# Mitoguardin 1 (MIGA1), Homo sapiens

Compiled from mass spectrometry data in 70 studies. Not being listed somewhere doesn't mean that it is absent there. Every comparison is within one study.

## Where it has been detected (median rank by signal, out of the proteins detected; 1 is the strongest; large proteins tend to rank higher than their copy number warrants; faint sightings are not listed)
  SK-MEL-239 cells [no. 2200 of 4700 (1 study)]
  SaOS-2 cells [no. 3000 of 7000 (1 study)]
  white matter [no. 3500 of 6900 (1 study)]
  liver [no. 3000 of 4600 (1 study)]
  OV231 cells [no. 3800 of 7200 (1 study)]
  KYSE-270 cells [no. 4500 of 8300 (1 study)]
  MDA-MB-231-LM2 cells [no. 3700 of 5600 (1 study)]
  A549 cells [no. 4300 of 7400 (2 studies, 3700 to 4900)]
  MDA-MB-231 cells [no. 4900 of 9300 (3 studies, 4900 to 5700)]
  SK-BR-3 cells [no. 3800 of 5600 (1 study)]
  OVCAR-3 cells [no. 4400 of 7300 (1 study)]
  HEK293T cells [no. 4700 of 8200 (2 studies, 3900 to 5400)]
  HT-1080 cells [no. 4900 of 8900 (1 study)]
  LNCaP cells [no. 4500 of 7600 (2 studies, 3800 to 5300)]
  D283 Med cells [no. 5100 of 9600 (1 study)]
  HEK293 cells [no. 4700 of 7800 (4 studies, 1600 to 5400)]
  K029A cells [no. 4300 of 6600 (1 study)]
  DLD-1 cells [no. 4700 of 7800 (2 studies, 3800 to 5600)]
  N/TERT-1 keratinocytes [no. 4500 of 6900 (1 study)]
  Huh7 cells [no. 5000 of 8600 (4 studies, 2700 to 6800)]
  MCF10A cells [no. 4300 of 6300 (1 study)]
  pancreatic cancer cells [no. 4300 of 6300 (1 study)]
  retinal pigment epithelium [no. 4700 of 7100 (1 study)]
  HMC3 cells [no. 5100 of 8200 (1 study)]
  A375 cells [no. 4700 of 7000 (2 studies, 4000 to 5500)]
  Calu-3 cells (Homo sapiens with Severe acute respiratory syndrome coronavirus 2) [no. 4900 of 7500 (2 studies, 4700 to 5100)]
  SH-SY5Y cells [no. 5600 of 9400 (2 studies, 5100 to 6000)]
  SU.86.86 cells [no. 5300 of 7900 (1 study)]
  SK-MEL-28 cells [no. 6200 of 11000 (1 study)]
  PC-3 cells [no. 5500 of 8300 (2 studies, 5000 to 6100)]
  MDA-MB-468 cells [no. 6500 of 11000 (1 study)]
  HCT116 cells [no. 6500 of 11000 (1 study)]
  LS180 cells [no. 6700 of 11000 (1 study)]
  foreskin fibroblasts [no. 6200 of 8800 (1 study)]
  1321N1 cells [no. 7100 of 11000 (1 study)]

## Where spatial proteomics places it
  mitochondrion [NCI-H1568 cells, NCI-H1975 cells, NCI-H2009 cells, NCI-H727 cells, Flp-In 293 cells, HEK293 cells]

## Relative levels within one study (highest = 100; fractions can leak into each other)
  HCC1419 cells 100, HCC1143 cells 64, HCC38 cells 56, MDA-MB-157 cells 53, down to CAL-51 cells 37
  MDA-MB-231 cells 100, BT-549 cells 97, MDA-MB-468 cells 80, MDA-MB-453 cells 74, down to HCC1599 cells 56
  ALL-PO cells 100, DND-41 cells 85, Jurkat cells 85, TALL-104 cells 80, down to MHH-CALL-3 cells 18

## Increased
  migrasomes purified from human 786-O renal carcinoma cells | ITM2B knockdown vs control | 1.8x (n=3)
  human A549 lung adenocarcinoma cells | bleomycin (60 ug/mL, 72 h) vs DMSO control | 1.5x (n=5)
  embryoid bodies differentiated from human HS980 embryonic stem cells vs human HS980 embryonic stem cells | embryoid body differentiation vs undifferentiated stem cells | 1.3x (n=3)
  mitochondria isolated from human HEK293 cells | YME1L siRNA vs control siRNA, in wild type | 1.5x (n=3)
  human HEK293T cells | chronic heat stress 39 °C for 4 days vs 37 °C, Hsp90β knockout | 1.5x (n=3)
  human HEK293T cells | miR-34a vs negative control siRNA | 1.4x (n=5)
  induced hepatocytes differentiated from human iPSCs in culture vs human induced pluripotent stem cells | induced hepatocytes vs iPSCs, both control | quantified only in iHep control (n=5)
  human iPSC-derived endothelial cells vs human induced pluripotent stem cells | iPSC-derived endothelial cells (day 21) vs undifferentiated iPSCs | 4.2x (n=3)
  membrane proteins from human lung adenocarcinoma cell lines | CL1-5 cell line vs CL1-0 cell line | 1.8x (n=3)
  human MCF10A cells | TGF-β1 (10 days) vs untreated | 1.7x (n=2)
  human MDA-MB-231 breast cancer cells | palbociclib (7 days) vs DMSO, in serum-containing medium | 1.3x (n=2)
  human PANC-1 pancreatic cancer cells | PRLX-93936 (500 nM, 10 h) vs DMSO | 1.6x (n=3)
  human PaTu-8902 pancreatic cancer cells | 500 nM brequinar (7 days) vs DMSO | 1.4x (n=3)
  human ReNcell neural stem cells differentiated into neurons | day 3 vs day 0 of neuronal induction, 2D culture | 2x (n=2)
  human ReNcell neural stem cells differentiated into neurons | day 8 vs day 0 of neuronal induction, 2D culture | 2.4x (n=2)
  human ReNcell neural stem cells differentiated into neurons | day 18 vs day 0 of neuronal induction, 2D culture | 2x (n=2)
  human ReNcell neural stem cells differentiated into neurons | day 3 vs day 0 of neuronal induction, 3D culture | 1.7x (n=2)
  human ReNcell neural stem cells differentiated into neurons | day 18 vs day 0 of neuronal induction, 3D culture | 1.4x (n=2)
  human SH-SY5Y neuroblastoma cells | differentiation for 10 days vs undifferentiated, wild type | 1.7x (n=3)
  human UM-Chor1 chordoma cells expressing Cas9 | TBXT-inhibiting DARPin D4 vs control DARPin E3_5, both with non-targeting sgRNA | 2.2x (n=3)

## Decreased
  human Calu-3 cells | SARS-CoV-2 infection (24 h) vs mock | 1.3x (n=3)
  human HCT-116 colon cancer cells | CB039 (24 h) vs DMSO | 4.5x (n=4)
  human HCT-116 colon cancer cells | CB093 (24 h) vs DMSO | 2.7x (n=4)
  human HEK293 cells | COX6B1 knockout vs wild type | 1.9x (n=3)
  proliferative early-passage human IMR90 lung fibroblasts | DMAG-17 (3 days) vs untreated | 1.6x (n=3)
  human induced pluripotent stem cells 201B7 vs human dermal fibroblasts HDF1388 in culture | iPSC 201B7 vs parental dermal fibroblasts | quantified only in Fibroblasts (n=3)
  human MP41 uveal melanoma cells expressing Cas9 with a doxycycline-inducible CDS2 sgRNA | doxycycline-induced CDS2 knockout vs DMSO vehicle | 1.4x (n=3)
  human OMM2.5 uveal melanoma cells expressing Cas9 with a doxycycline-inducible CDS2 sgRNA | doxycycline-induced CDS2 knockout vs DMSO vehicle | 1.5x (n=3)
  in vitro differentiated human SGBS adipocytes | 10 µM TBBPA vs DMSO (8 days) | 1.5x (n=4)

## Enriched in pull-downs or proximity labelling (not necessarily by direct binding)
  anti-FLAG pull-downs of mitochondria from human HEK293 Flp-In T-REx cells | FLAG-TOM20 pull-down vs control pull-down | 3.7x (n=4)
  anti-FLAG pull-downs from mitochondria of human HEK293T cells | TOMM22-FLAG pull-down vs empty vector pull-down, both after tBu-PhoX crosslinking | quantified only in TOMM22-FLAG crosslinked (n=5)
  APEX2 proximity-labelling streptavidin pull-downs from human U2OS Flp-In T-REx cells expressing mitochondria-anchored FRB-FIS1 | APEX2-ULK1-K46I vs APEX2 alone, both tethered to mitochondria | 4x (n=3)